Title: LEP Leptin, Homo sapiens [P41159]

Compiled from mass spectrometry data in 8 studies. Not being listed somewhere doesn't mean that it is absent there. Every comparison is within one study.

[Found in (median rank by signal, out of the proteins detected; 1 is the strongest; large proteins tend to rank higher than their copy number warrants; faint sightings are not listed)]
amniotic fluid — no. 1100 of 1700 (2 studies, 1100 to 1200)
placenta barrier model — no. 3900 of 7000 (1 study)

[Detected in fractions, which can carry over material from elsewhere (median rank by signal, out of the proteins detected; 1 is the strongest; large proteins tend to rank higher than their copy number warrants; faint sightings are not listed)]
blood plasma, depleted of abundant proteins — no. 420 of 1900 (2 studies, 400 to 430)

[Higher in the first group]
liver tissue of adults | autoimmune hepatitis vs metabolic dysfunction-associated steatotic liver disease | 1.6x (n=15)

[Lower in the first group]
extracellular vesicles isolated from human amniotic fluid | term vs second trimester gestation | 3.4x (n=6)
surgically resected breast tissue from patients with triple-negative breast cancer | triple-negative breast tumor vs matched adjacent non-tumor tissue | 5.7x (n=9)